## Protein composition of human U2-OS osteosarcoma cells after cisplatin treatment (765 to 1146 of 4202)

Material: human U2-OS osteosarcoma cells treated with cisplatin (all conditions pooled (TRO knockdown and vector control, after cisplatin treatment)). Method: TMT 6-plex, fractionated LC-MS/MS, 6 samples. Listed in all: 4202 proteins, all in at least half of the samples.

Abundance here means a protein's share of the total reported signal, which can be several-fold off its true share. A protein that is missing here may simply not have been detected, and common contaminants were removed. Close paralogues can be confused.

| rank | gene | protein name | amount (ppm) |
| --- | --- | --- | --- |
| 765 | SRBD1 | S1 RNA-binding domain-containing protein 1 | 340 |
| 766 | HIP1R | Huntingtin-interacting protein 1-related protein | 330 |
| 767 | STXBP2 | Syntaxin-binding protein 2 | 330 |
| 768 | RAP1B | Ras-related protein Rap-1b | 330 |
| 769 | CDKAL1 | Threonylcarbamoyladenosine tRNA methylthiotransferase | 330 |
| 770 | RPL9 | Large ribosomal subunit protein uL6 | 330 |
| 771 | TMX1 | Thioredoxin-related transmembrane protein 1 | 330 |
| 772 | HNRNPH2 | Heterogeneous nuclear ribonucleoprotein H2 | 330 |
| 773 | SAFB2 | Scaffold attachment factor B2 | 330 |
| 774 | CD44 | CD44 antigen | 330 |
| 775 | CALU | Calumenin | 330 |
| 776 | RPS14 | Small ribosomal subunit protein uS11 | 330 |
| 777 | RPL10 | Large ribosomal subunit protein uL16 | 330 |
| 778 | PRPF3 | U4/U6 small nuclear ribonucleoprotein Prp3 | 330 |
| 779 | ABCD3 | ATP-binding cassette sub-family D member 3 | 330 |
| 780 | GNAI2 | Guanine nucleotide-binding protein G(i) subunit alpha-2 | 330 |
| 781 | H2AZ2 | Histone H2A.V | 330 |
| 782 | NOC2L | Nucleolar complex protein 2 homolog | 330 |
| 783 | EIF2S2 | Eukaryotic translation initiation factor 2 subunit 2 | 330 |
| 784 | TXN | Thioredoxin | 330 |
| 785 | IST1 | IST1 homolog | 330 |
| 786 | TMED10 | Transmembrane emp24 domain-containing protein 10 | 330 |
| 787 | LAMA5 | Laminin subunit alpha-5 | 330 |
| 788 | GNA11 | Guanine nucleotide-binding protein subunit alpha-11 | 330 |
| 789 | SARS1 | Serine--tRNA ligase, cytoplasmic | 330 |
| 790 | PTCD3 | Small ribosomal subunit protein mS39 | 330 |
| 791 | SMPD4 | Sphingomyelin phosphodiesterase 4 | 330 |
| 792 | POLDIP2 | Polymerase delta-interacting protein 2 | 330 |
| 793 | ERAP1 | Endoplasmic reticulum aminopeptidase 1 | 330 |
| 794 | MTDH | Protein LYRIC | 330 |
| 795 | ACOT9 | Acyl-coenzyme A thioesterase 9, mitochondrial | 330 |
| 796 | EIF3L | Eukaryotic translation initiation factor 3 subunit L | 330 |
| 797 | PRKAR2A | cAMP-dependent protein kinase type II-alpha regulatory subunit | 320 |
| 798 | GTPBP4 | GTP-binding protein 4 | 320 |
| 799 | SLIRP | SRA stem-loop-interacting RNA-binding protein, mitochondrial | 320 |
| 800 | CPSF7 | Cleavage and polyadenylation specificity factor subunit 7 | 320 |
| 801 | CLUH | Clustered mitochondria protein homolog | 320 |
| 802 | C1QBP | Complement component 1 Q subcomponent-binding protein, mitochondrial | 320 |
| 803 | ACAD9 | Complex I assembly factor ACAD9, mitochondrial | 320 |
| 804 | AGRN | Agrin | 320 |
| 805 | MRPS27 | Small ribosomal subunit protein mS27 | 320 |
| 806 | HMGB1 | High mobility group protein B1 | 320 |
| 807 | PRPF31 | U4/U6 small nuclear ribonucleoprotein Prp31 | 320 |
| 808 | MRPL3 | Large ribosomal subunit protein uL3m | 320 |
| 809 | MRPS23 | Small ribosomal subunit protein mS23 | 320 |
| 810 | IDH3B | Isocitrate dehydrogenase [NAD] subunit beta, mitochondrial | 320 |
| 811 | RBM25 | RNA-binding protein 25 | 320 |
| 812 | PPIF | Peptidyl-prolyl cis-trans isomerase F, mitochondrial | 320 |
| 813 | EIF3B | Eukaryotic translation initiation factor 3 subunit B | 320 |
| 814 | SUN2 | SUN domain-containing protein 2 | 320 |
| 815 | SLC1A4 | Neutral amino acid transporter A | 320 |
| 816 | AHCYL1 | S-adenosylhomocysteine hydrolase-like protein 1 | 320 |
| 817 | KIF5B | Kinesin-1 heavy chain | 320 |
| 818 | PDS5A | Sister chromatid cohesion protein PDS5 homolog A | 320 |
| 819 | GTF2I | General transcription factor II-I | 320 |
| 820 | ERH | Enhancer of rudimentary homolog | 320 |
| 821 | RPL30 | Large ribosomal subunit protein eL30 | 320 |
| 822 | PHIP | PH-interacting protein | 320 |
| 823 | PGD | 6-phosphogluconate dehydrogenase, decarboxylating | 320 |
| 824 | NUP37 | Nucleoporin Nup37 | 320 |
| 825 | BPNT2 | Golgi-resident adenosine 3',5'-bisphosphate 3'-phosphatase | 320 |
| 826 | RFC2 | Replication factor C subunit 2 | 320 |
| 827 | NUP50 | Nuclear pore complex protein Nup50 | 320 |
| 828 | MRPS7 | Small ribosomal subunit protein uS7m | 320 |
| 829 | PAK2 | Serine/threonine-protein kinase PAK 2 | 320 |
| 830 | TOMM34 | Mitochondrial import receptor subunit TOM34 | 320 |
| 831 | RBM8A | RNA-binding protein 8A | 310 |
| 832 | EMG1 | Ribosomal RNA small subunit methyltransferase NEP1 | 310 |
| 833 | PSMC6 | 26S proteasome regulatory subunit 10B | 310 |
| 834 | PSMA3 | Proteasome subunit alpha type-3 | 310 |
| 835 | PRPF19 | Pre-mRNA-processing factor 19 | 310 |
| 836 | UGP2 | UTP--glucose-1-phosphate uridylyltransferase | 310 |
| 837 | RPS5 | Small ribosomal subunit protein uS7 | 310 |
| 838 | CDK1 | Cyclin-dependent kinase 1 | 310 |
| 839 | BRIX1 | Ribosome biogenesis protein BRX1 homolog | 310 |
| 840 | RPS12 | Small ribosomal subunit protein eS12 | 310 |
| 841 | NECTIN2 | Nectin-2 | 310 |
| 842 | PCYOX1 | Prenylcysteine oxidase 1 | 310 |
| 843 | SEPTIN9 | Septin-9 | 310 |
| 844 | CTPS1 | CTP synthase 1 | 310 |
| 845 | PPP3CA | Protein phosphatase 3 catalytic subunit alpha | 310 |
| 846 | EIF2AK2 | Interferon-induced, double-stranded RNA-activated protein kinase | 310 |
| 847 | UPF1 | Regulator of nonsense transcripts 1 | 310 |
| 848 | TMF1 | TATA element modulatory factor | 310 |
| 849 | TP53BP1 | TP53-binding protein 1 | 310 |
| 850 | KPNA2 | Importin subunit alpha-1 | 310 |
| 851 | NXF1 | Nuclear RNA export factor 1 | 310 |
| 852 | NME1 | Nucleoside diphosphate kinase A | 310 |
| 853 | NUCB1 | Nucleobindin-1 | 310 |
| 854 | RPL18 | Large ribosomal subunit protein eL18 | 310 |
| 855 | ALDH9A1 | 4-trimethylaminobutyraldehyde dehydrogenase | 310 |
| 856 | DNAJB11 | DnaJ homolog subfamily B member 11 | 310 |
| 857 | ABCF2 | ATP-binding cassette sub-family F member 2 | 310 |
| 858 | PPCS | Phosphopantothenate--cysteine ligase | 310 |
| 859 | RANGAP1 | Ran GTPase-activating protein 1 | 310 |
| 860 | TENM3 | Teneurin-3 | 310 |
| 861 | RRP1B | Ribosomal RNA processing protein 1 homolog B | 310 |
| 862 | AASS | Alpha-aminoadipic semialdehyde synthase, mitochondrial | 310 |
| 863 | TRIM25 | E3 ubiquitin/ISG15 ligase TRIM25 | 310 |
| 864 | HM13 | Signal peptide peptidase | 310 |
| 865 | CPSF6 | Cleavage and polyadenylation specificity factor subunit 6 | 310 |
| 866 | SUPV3L1 | ATP-dependent RNA helicase SUPV3L1, mitochondrial | 310 |
| 867 | DARS2 | Aspartate--tRNA ligase, mitochondrial | 310 |
| 868 | PRMT1 | Protein arginine N-methyltransferase 1 | 310 |
| 869 | PRDX3 | Thioredoxin-dependent peroxide reductase, mitochondrial | 310 |
| 870 | RBM6 | RNA-binding protein 6 | 310 |
| 871 | PDLIM7 | PDZ and LIM domain protein 7 | 310 |
| 872 | SLC25A10 | Mitochondrial dicarboxylate carrier | 300 |
| 873 | MRPL58 | Large ribosomal subunit protein mL62 | 300 |
| 874 | NCAPG | Condensin complex subunit 3 | 300 |
| 875 | STRBP | Spermatid perinuclear RNA-binding protein | 300 |
| 876 | RBM4 | RNA-binding protein 4 | 300 |
| 877 | RPS13 | Small ribosomal subunit protein uS15 | 300 |
| 878 | GPI | Glucose-6-phosphate isomerase | 300 |
| 879 | DHCR24 | Delta(24)-sterol reductase | 300 |
| 880 | MRPL13 | Large ribosomal subunit protein uL13m | 300 |
| 881 | CD63 | CD63 antigen | 300 |
| 882 | RPS20 | Small ribosomal subunit protein uS10 | 300 |
| 883 | DDX19A | ATP-dependent RNA helicase DDX19A | 300 |
| 884 | CAPZB | F-actin-capping protein subunit beta | 300 |
| 885 | AARS2 | Alanine--tRNA ligase, mitochondrial | 300 |
| 886 | KIF2C | Kinesin-like protein KIF2C | 300 |
| 887 | MLEC | Malectin | 300 |
| 888 | LRRC8A | Volume-regulated anion channel subunit LRRC8A | 300 |
| 889 | FARSB | Phenylalanine--tRNA ligase beta subunit | 300 |
| 890 | EIF2B3 | Translation initiation factor eIF2B subunit gamma | 300 |
| 891 | IGF1R | Insulin-like growth factor 1 receptor | 300 |
| 892 | EIF2A | Eukaryotic translation initiation factor 2A | 300 |
| 893 | GNG12 | Guanine nucleotide-binding protein G(I)/G(S)/G(O) subunit gamma-12 | 300 |
| 894 | ATP1B3 | Sodium/potassium-transporting ATPase subunit beta-3 | 300 |
| 895 | RPL19 | Large ribosomal subunit protein eL19 | 300 |
| 896 | ATP6V0D1 | V-type proton ATPase subunit d 1 | 300 |
| 897 | AP2M1 | AP-2 complex subunit mu | 300 |
| 898 | CTSD | Cathepsin D | 300 |
| 899 | ALYREF | THO complex subunit 4 | 300 |
| 900 | ERLIN2 | Erlin-2 | 300 |
| 901 | SLTM | SAFB-like transcription modulator | 290 |
| 902 | STRAP | Serine-threonine kinase receptor-associated protein | 290 |
| 903 | EBNA1BP2 | Probable rRNA-processing protein EBP2 | 290 |
| 904 | DOCK7 | Dedicator of cytokinesis protein 7 | 290 |
| 905 | MCTS1 | Malignant T-cell-amplified sequence 1 | 290 |
| 906 | NUDC | Nuclear migration protein nudC | 290 |
| 907 | ACTL6A | Actin-like protein 6A | 290 |
| 908 | SARNP | SAP domain-containing ribonucleoprotein | 290 |
| 909 | USP14 | Ubiquitin carboxyl-terminal hydrolase 14 | 290 |
| 910 | PSMD11 | 26S proteasome non-ATPase regulatory subunit 11 | 290 |
| 911 | RRP9 | U3 small nucleolar RNA-interacting protein 2 | 290 |
| 912 | BUB3 | Mitotic checkpoint protein BUB3 | 290 |
| 913 | RDX | Radixin | 290 |
| 914 | G3BP1 | Ras GTPase-activating protein-binding protein 1 | 290 |
| 915 | NPLOC4 | Nuclear protein localization protein 4 homolog | 290 |
| 916 | FEN1 | Flap endonuclease 1 | 290 |
| 917 | PALLD | Palladin | 290 |
| 918 | DDX41 | Probable ATP-dependent RNA helicase DDX41 | 290 |
| 919 | TSFM | Elongation factor Ts, mitochondrial | 290 |
| 920 | GNB1 | Guanine nucleotide-binding protein G(I)/G(S)/G(T) subunit beta-1 | 290 |
| 921 | AARS1 | Alanine--tRNA ligase, cytoplasmic | 290 |
| 922 | AFDN | Afadin | 290 |
| 923 | ZC3H18 | Zinc finger CCCH domain-containing protein 18 | 290 |
| 924 | CNNM3 | Metal transporter CNNM3 | 290 |
| 925 | NOC3L | Nucleolar complex protein 3 homolog | 290 |
| 926 | ACTA1 | Actin, alpha skeletal muscle | 290 |
| 927 | STX5 | Syntaxin-5 | 290 |
| 928 | GNA13 | Guanine nucleotide-binding protein subunit alpha-13 | 290 |
| 929 | EFHD2 | EF-hand domain-containing protein D2 | 290 |
| 930 | NDUFA4 | Cytochrome c oxidase subunit NDUFA4 | 290 |
| 931 | TXNRD1 | Thioredoxin reductase 1, cytoplasmic | 280 |
| 932 | ECE1 | Endothelin-converting enzyme 1 | 280 |
| 933 | ILVBL | 2-hydroxyacyl-CoA lyase 2 | 280 |
| 934 | CCDC47 | PAT complex subunit CCDC47 | 280 |
| 935 | PSMC3 | 26S proteasome regulatory subunit 6A | 280 |
| 936 | CLU | Clusterin | 280 |
| 937 | GLB1 | Beta-galactosidase | 280 |
| 938 | ACO1 | Cytoplasmic aconitate hydratase | 280 |
| 939 | ANP32B | Acidic leucine-rich nuclear phosphoprotein 32 family member B | 280 |
| 940 | NMT1 | Glycylpeptide N-tetradecanoyltransferase 1 | 280 |
| 941 | FAP | Prolyl endopeptidase FAP | 280 |
| 942 | PTK7 | Inactive tyrosine-protein kinase 7 | 280 |
| 943 | API5 | Apoptosis inhibitor 5 | 280 |
| 944 | NAMPT | Nicotinamide phosphoribosyltransferase | 280 |
| 945 | CACNA2D1 | Voltage-dependent calcium channel subunit alpha-2/delta-1 | 280 |
| 946 | WDR1 | WD repeat-containing protein 1 | 280 |
| 947 | ARID2 | AT-rich interactive domain-containing protein 2 | 280 |
| 948 | LACTB | Serine beta-lactamase-like protein LACTB, mitochondrial | 280 |
| 949 | VPS13C | Intermembrane lipid transfer protein VPS13C | 280 |
| 950 | CUX1 | Homeobox protein cut-like 1 | 280 |
| 951 | ECI1 | Enoyl-CoA delta isomerase 1, mitochondrial | 280 |
| 952 | TARDBP | TAR DNA-binding protein 43 | 280 |
| 953 | TEX10 | Testis-expressed protein 10 | 280 |
| 954 | THOC2 | THO complex subunit 2 | 280 |
| 955 | TRA2A | Transformer-2 protein homolog alpha | 280 |
| 956 | DNAJC9 | DnaJ homolog subfamily C member 9 | 280 |
| 957 | CYB5R3 | NADH-cytochrome b5 reductase 3 | 280 |
| 958 | CALD1 | Caldesmon | 280 |
| 959 | AGK | Acylglycerol kinase, mitochondrial | 280 |
| 960 | SEC31A | Protein transport protein Sec31A | 280 |
| 961 | DDX24 | ATP-dependent RNA helicase DDX24 | 280 |
| 962 | YWHAH | 14-3-3 protein eta | 280 |
| 963 | YARS2 | Tyrosine--tRNA ligase, mitochondrial | 280 |
| 964 | TNPO1 | Transportin-1 | 280 |
| 965 | MRPL44 | Large ribosomal subunit protein mL44 | 280 |
| 966 | PABPN1 | Polyadenylate-binding protein 2 | 280 |
| 967 | NAPA | Alpha-soluble NSF attachment protein | 280 |
| 968 | CLINT1 | Clathrin interactor 1 | 280 |
| 969 | GALNT7 | N-acetylgalactosaminyltransferase 7 | 280 |
| 970 | NUP160 | Nuclear pore complex protein Nup160 | 280 |
| 971 | UTP6 | U3 small nucleolar RNA-associated protein 6 homolog | 280 |
| 972 | RBM10 | RNA-binding protein 10 | 280 |
| 973 | PNN | Pinin | 280 |
| 974 | CDK5RAP3 | CDK5 regulatory subunit-associated protein 3 | 280 |
| 975 | RRAS2 | Ras-related protein R-Ras2 | 280 |
| 976 | POGZ | Pogo transposable element with ZNF domain | 280 |
| 977 | DPM1 | Dolichol-phosphate mannosyltransferase subunit 1 | 270 |
| 978 | ARCN1 | Coatomer subunit delta | 270 |
| 979 | NOL8 | Nucleolar protein 8 | 270 |
| 980 | CNPY3 | Protein canopy homolog 3 | 270 |
| 981 | CPSF2 | Cleavage and polyadenylation specificity factor subunit 2 | 270 |
| 982 | EIF5A | Eukaryotic translation initiation factor 5A-1 | 270 |
| 983 | ACSL1 | Long-chain-fatty-acid--CoA ligase 1 | 270 |
| 984 | SMARCC1 | SWI/SNF complex subunit SMARCC1 | 270 |
| 985 | CBX5 | Chromobox protein homolog 5 | 270 |
| 986 | CXADR | Coxsackievirus and adenovirus receptor | 270 |
| 987 | RHOF | Rho-related GTP-binding protein RhoF | 270 |
| 988 | CPD | Carboxypeptidase D | 270 |
| 989 | COL5A1 | Collagen alpha-1(V) chain | 270 |
| 990 | TP53I3 | Quinone oxidoreductase PIG3 | 270 |
| 991 | ITGA5 | Integrin alpha-5 | 270 |
| 992 | HCFC1 | Host cell factor 1 | 270 |
| 993 | LMAN2L | VIP36-like protein | 270 |
| 994 | SNRPB | Small nuclear ribonucleoprotein-associated proteins B and B' | 270 |
| 995 | STMN1 | Stathmin | 270 |
| 996 | MRPL39 | Large ribosomal subunit protein mL39 | 270 |
| 997 | MBOAT7 | Membrane-bound acylglycerophosphatidylinositol O-acyltransferase MBOAT7 | 270 |
| 998 | CTSA | Lysosomal protective protein | 270 |
| 999 | CPT2 | Carnitine O-palmitoyltransferase 2, mitochondrial | 270 |
| 1000 | HDGF | Hepatoma-derived growth factor | 270 |
| 1001 | UQCRH | Cytochrome b-c1 complex subunit 6, mitochondrial | 270 |
| 1002 | RPS26 | Small ribosomal subunit protein eS26 | 270 |
| 1003 | ESYT2 | Extended synaptotagmin-2 | 270 |
| 1004 | SQLE | Squalene monooxygenase | 270 |
| 1005 | MFN2 | Mitofusin-2 | 270 |
| 1006 | YBX3 | Y-box-binding protein 3 | 270 |
| 1007 | SACM1L | Phosphatidylinositol-3-phosphatase SAC1 | 260 |
| 1008 | DDB2 | DNA damage-binding protein 2 | 260 |
| 1009 | RPL36A | Large ribosomal subunit protein eL42 | 260 |
| 1010 | DAP3 | Small ribosomal subunit protein mS29 | 260 |
| 1011 | EARS2 | Nondiscriminating glutamyl-tRNA synthetase EARS2, mitochondrial | 260 |
| 1012 | KIF23 | Kinesin-like protein KIF23 | 260 |
| 1013 | GTF3C1 | General transcription factor 3C polypeptide 1 | 260 |
| 1014 | FNDC3B | Fibronectin type III domain-containing protein 3B | 260 |
| 1015 | UHRF1 | E3 ubiquitin-protein ligase UHRF1 | 260 |
| 1016 | PSMD3 | 26S proteasome non-ATPase regulatory subunit 3 | 260 |
| 1017 | POGLUT2 | Protein O-glucosyltransferase 2 | 260 |
| 1018 | ARF3 | ADP-ribosylation factor 3 | 260 |
| 1019 | SUB1 | Activated RNA polymerase II transcriptional coactivator p15 | 260 |
| 1020 | P3H1 | Prolyl 3-hydroxylase 1 | 260 |
| 1021 | LUC7L2 | Putative RNA-binding protein Luc7-like 2 | 260 |
| 1022 | CRTAP | Cartilage-associated protein | 260 |
| 1023 | PVR | Poliovirus receptor | 260 |
| 1024 | CELF1 | CUGBP Elav-like family member 1 | 260 |
| 1025 | FERMT2 | Fermitin family homolog 2 | 260 |
| 1026 | PRPF4 | U4/U6 small nuclear ribonucleoprotein Prp4 | 260 |
| 1027 | MARS1 | Methionine--tRNA ligase, cytoplasmic | 260 |
| 1028 | SNX6 | Sorting nexin-6 | 260 |
| 1029 | TPM2 | Tropomyosin beta chain | 260 |
| 1030 | PAM | Peptidyl-glycine alpha-amidating monooxygenase | 260 |
| 1031 | CBX1 | Chromobox protein homolog 1 | 260 |
| 1032 | WDR43 | WD repeat-containing protein 43 | 260 |
| 1033 | DDX50 | ATP-dependent RNA helicase DDX50 | 260 |
| 1034 | SUCLG1 | Succinate--CoA ligase [ADP/GDP-forming] subunit alpha, mitochondrial | 260 |
| 1035 | VWA8 | von Willebrand factor A domain-containing protein 8 | 260 |
| 1036 | POLDIP3 | Polymerase delta-interacting protein 3 | 260 |
| 1037 | NKRF | NF-kappa-B-repressing factor | 260 |
| 1038 | ZMPSTE24 | CAAX prenyl protease 1 homolog | 260 |
| 1039 | RTN4 | Reticulon-4 | 260 |
| 1040 | COL1A1 | Collagen alpha-1(I) chain | 260 |
| 1041 | PALS2 | Protein PALS2 | 250 |
| 1042 | RPL27A | Large ribosomal subunit protein uL15 | 250 |
| 1043 | CLIC1 | Chloride intracellular channel protein 1 | 250 |
| 1044 | CPSF3 | Cleavage and polyadenylation specificity factor subunit 3 | 250 |
| 1045 | RPL38 | Large ribosomal subunit protein eL38 | 250 |
| 1046 | RBM17 | Splicing factor 45 | 250 |
| 1047 | KIF22 | Kinesin-like protein KIF22 | 250 |
| 1048 | ALDH4A1 | Delta-1-pyrroline-5-carboxylate dehydrogenase, mitochondrial | 250 |
| 1049 | EIF3D | Eukaryotic translation initiation factor 3 subunit D | 250 |
| 1050 | RRP1 | Ribosomal RNA processing protein 1 homolog A | 250 |
| 1051 | COMT | Catechol O-methyltransferase | 250 |
| 1052 | SURF6 | Surfeit locus protein 6 | 250 |
| 1053 | PKN2 | Serine/threonine-protein kinase N2 | 250 |
| 1054 | LYN | Tyrosine-protein kinase Lyn | 250 |
| 1055 | ASNS | Asparagine synthetase [glutamine-hydrolyzing] | 250 |
| 1056 | TGOLN2 | Trans-Golgi network integral membrane protein 2 | 250 |
| 1057 | SYNPO | Synaptopodin | 250 |
| 1058 | TBRG4 | FAST kinase domain-containing protein 4 | 250 |
| 1059 | IVD | Isovaleryl-CoA dehydrogenase, mitochondrial | 250 |
| 1060 | ITGB5 | Integrin beta-5 | 250 |
| 1061 | GRSF1 | G-rich sequence factor 1 | 250 |
| 1062 | AK3 | GTP:AMP phosphotransferase AK3, mitochondrial | 250 |
| 1063 | NUP54 | Nucleoporin p54 | 250 |
| 1064 | IDH1 | Isocitrate dehydrogenase [NADP] cytoplasmic | 250 |
| 1065 | HARS1 | Histidine--tRNA ligase, cytoplasmic | 250 |
| 1066 | CAMK2D | Calcium/calmodulin-dependent protein kinase type II subunit delta | 250 |
| 1067 | VPS13A | Intermembrane lipid transfer protein VPS13A | 250 |
| 1068 | PRRC2C | Protein PRRC2C | 250 |
| 1069 | NIPSNAP1 | Protein NipSnap homolog 1 | 250 |
| 1070 | PTBP2 | Polypyrimidine tract-binding protein 2 | 250 |
| 1071 | PSMC4 | 26S proteasome regulatory subunit 6B | 250 |
| 1072 | VAMP7 | Vesicle-associated membrane protein 7 | 250 |
| 1073 | SEC16A | Protein transport protein Sec16A | 250 |
| 1074 | PEX11B | Peroxisomal membrane protein 11B | 250 |
| 1075 | PACSIN3 | Protein kinase C and casein kinase substrate in neurons protein 3 | 250 |
| 1076 | SLC12A7 | Solute carrier family 12 member 7 | 250 |
| 1077 | MRPL22 | Large ribosomal subunit protein uL22m | 250 |
| 1078 | FNDC3A | Fibronectin type-III domain-containing protein 3A | 250 |
| 1079 | NADK2 | NAD kinase 2, mitochondrial | 250 |
| 1080 | CISD2 | CDGSH iron-sulfur domain-containing protein 2 | 250 |
| 1081 | DHCR7 | 7-dehydrocholesterol reductase | 250 |
| 1082 | SNAP23 | Synaptosomal-associated protein 23 | 250 |
| 1083 | OLA1 | Obg-like ATPase 1 | 250 |
| 1084 | GMPS | GMP synthase [glutamine-hydrolyzing] | 250 |
| 1085 | CBX3 | Chromobox protein homolog 3 | 250 |
| 1086 | KIDINS220 | Kinase D-interacting substrate of 220 kDa | 250 |
| 1087 | GRWD1 | Glutamate-rich WD repeat-containing protein 1 | 250 |
| 1088 | MAGEA4 | Melanoma-associated antigen 4 | 250 |
| 1089 | FIP1L1 | Pre-mRNA 3'-end-processing factor FIP1 | 250 |
| 1090 | CUL2 | Cullin-2 | 250 |
| 1091 | NDUFS2 | NADH dehydrogenase [ubiquinone] iron-sulfur protein 2, mitochondrial | 250 |
| 1092 | TMEM126A | Transmembrane protein 126A | 250 |
| 1093 | TRMT1L | tRNA (guanine(27)-N(2))-dimethyltransferase | 250 |
| 1094 | EIF3H | Eukaryotic translation initiation factor 3 subunit H | 250 |
| 1095 | MRPL19 | Large ribosomal subunit protein bL19m | 250 |
| 1096 | DPYSL2 | Dihydropyrimidinase-related protein 2 | 250 |
| 1097 | IDH2 | Isocitrate dehydrogenase [NADP], mitochondrial | 250 |
| 1098 | PCBP1 | Poly(rC)-binding protein 1 | 250 |
| 1099 | SLC25A1 | Tricarboxylate transport protein, mitochondrial | 240 |
| 1100 | RMDN1 | Regulator of microtubule dynamics protein 1 | 240 |
| 1101 | SRSF5 | Serine/arginine-rich splicing factor 5 | 240 |
| 1102 | DNAJC8 | DnaJ homolog subfamily C member 8 | 240 |
| 1103 | PIK3C2A | Phosphatidylinositol 4-phosphate 3-kinase C2 domain-containing subunit alpha | 240 |
| 1104 | EXT2 | Exostosin-2 | 240 |
| 1105 | GSR | Glutathione reductase, mitochondrial | 240 |
| 1106 | LUC7L3 | Luc7-like protein 3 | 240 |
| 1107 | SAP18 | Histone deacetylase complex subunit SAP18 | 240 |
| 1108 | ASCC3 | Activating signal cointegrator 1 complex subunit 3 | 240 |
| 1109 | IDH3G | Isocitrate dehydrogenase [NAD] subunit gamma, mitochondrial | 240 |
| 1110 | NUDT21 | Cleavage and polyadenylation specificity factor subunit 5 | 240 |
| 1111 | SEC61A1 | Protein transport protein Sec61 subunit alpha isoform 1 | 240 |
| 1112 | CAVIN1 | Caveolae-associated protein 1 | 240 |
| 1113 | PEBP1 | Phosphatidylethanolamine-binding protein 1 | 240 |
| 1114 | CDC73 | Parafibromin | 240 |
| 1115 | ARGLU1 | Arginine and glutamate-rich protein 1 | 240 |
| 1116 | PRR11 | Proline-rich protein 11 | 240 |
| 1117 | SNTB2 | Beta-2-syntrophin | 240 |
| 1118 | PGAM5 | Serine/threonine-protein phosphatase PGAM5, mitochondrial | 240 |
| 1119 | HMGN2 | Non-histone chromosomal protein HMG-17 | 240 |
| 1120 | AP1M1 | AP-1 complex subunit mu-1 | 240 |
| 1121 | ADGRL2 | Adhesion G protein-coupled receptor L2 | 240 |
| 1122 | EIF4A1 | Eukaryotic initiation factor 4A-I | 240 |
| 1123 | CLASP1 | CLIP-associating protein 1 | 240 |
| 1124 | ZMYM3 | Zinc finger MYM-type protein 3 | 240 |
| 1125 | EXOC7 | Exocyst complex component 7 | 240 |
| 1126 | ADGRE5 | Adhesion G protein-coupled receptor E5 | 240 |
| 1127 | NIT2 | Omega-amidase NIT2 | 240 |
| 1128 | ABT1 | Activator of basal transcription 1 | 240 |
| 1129 | EIF5 | Eukaryotic translation initiation factor 5 | 240 |
| 1130 | RBM34 | RNA-binding protein 34 | 240 |
| 1131 | DNAJC3 | DnaJ homolog subfamily C member 3 | 240 |
| 1132 | TMED7 | Transmembrane emp24 domain-containing protein 7 | 240 |
| 1133 | HUWE1 | E3 ubiquitin-protein ligase HUWE1 | 240 |
| 1134 | CTNND1 | Catenin delta-1 | 240 |
| 1135 | FKBP8 | Peptidyl-prolyl cis-trans isomerase FKBP8 | 240 |
| 1136 | ADAM10 | Disintegrin and metalloproteinase domain-containing protein 10 | 240 |
| 1137 | POLD1 | DNA polymerase delta catalytic subunit | 240 |
| 1138 | S100A10 | Protein S100-A10 | 240 |
| 1139 | ACTR1A | Alpha-centractin | 240 |
| 1140 | SNRPD3 | Small nuclear ribonucleoprotein Sm D3 | 240 |
| 1141 | SNAP29 | Synaptosomal-associated protein 29 | 240 |
| 1142 | UTP18 | U3 small nucleolar RNA-associated protein 18 homolog | 240 |
| 1143 | LAMC1 | Laminin subunit gamma-1 | 240 |
| 1144 | TECR | Very-long-chain enoyl-CoA reductase | 240 |
| 1145 | LAMC2 | Laminin subunit gamma-2 | 240 |
| 1146 | EIF3I | Eukaryotic translation initiation factor 3 subunit I | 230 |